TAX1BP1 (Tax1-binding protein 1 homolog) in Bos taurus [Q2KJE0]

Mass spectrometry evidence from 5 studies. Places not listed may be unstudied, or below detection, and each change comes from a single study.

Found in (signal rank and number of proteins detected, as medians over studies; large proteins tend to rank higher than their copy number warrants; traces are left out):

4-6 cell embryo — rank 340 of 1600 (1 study)
8-12 cell embryo — rank 390 of 1600 (1 study)
embryo — rank 520 of 1700 (1 study)
arcuate nucleus — rank 2000 of 4300 (1 study)
myoblasts — rank 2200 of 4800 (1 study)

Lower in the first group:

pools of 4 in vivo-developed embryos from Holstein donor cows; blastocyst vs 8-12 cell stage: 7.7-fold (n=4)

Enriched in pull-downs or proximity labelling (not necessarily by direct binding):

immunoprecipitates from bovine testis; anti-alpha4s pull-down vs OX8 control antibody pull-down: 29-fold (n=4)